**Psrc1 – Proline and serine rich coiled-coil 1, Cricetulus griseus**

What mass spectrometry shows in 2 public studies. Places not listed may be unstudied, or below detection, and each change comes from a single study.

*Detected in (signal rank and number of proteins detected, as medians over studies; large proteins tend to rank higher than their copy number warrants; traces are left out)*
- CHO-K1 cells; rank 2900 of 5500 (1 study)
- CHO-K1GS cells; rank 3000 of 4700 (1 study)

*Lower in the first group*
- stationary phase (168 h) vs exponential growth phase (96 h), in non-antibody-producing CHO-K1GS cells grown in shake-flask culture: 2.3-fold (n=4)